# Metaxin-2 (mtx2), Danio rerio

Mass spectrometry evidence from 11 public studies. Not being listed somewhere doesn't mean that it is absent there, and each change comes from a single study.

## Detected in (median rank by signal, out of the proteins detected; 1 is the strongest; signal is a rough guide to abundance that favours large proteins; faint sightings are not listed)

ventricle: #570 of 5000 (1 study)
atrium: #830 of 5300 (1 study)
heart: #410 of 1200 (1 study)
heart atrium: #560 of 830 (1 study)
liver: #1600 of 5200 (1 study)
larval trunk: #1700 of 5700 (1 study)
gastrointestinal tract: #1100 of 1700 (1 study)
endothelial cells: #1300 of 2000 (1 study)
sperm: #2200 of 4700 (1 study)
PAC2 cells: #3100 of 6400 (1 study)
embryo: #2500 of 3800 (1 study)

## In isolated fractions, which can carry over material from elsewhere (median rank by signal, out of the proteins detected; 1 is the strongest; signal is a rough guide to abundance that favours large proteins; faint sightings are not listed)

skeletal muscle, mitochondria: #310 of 1100 (1 study)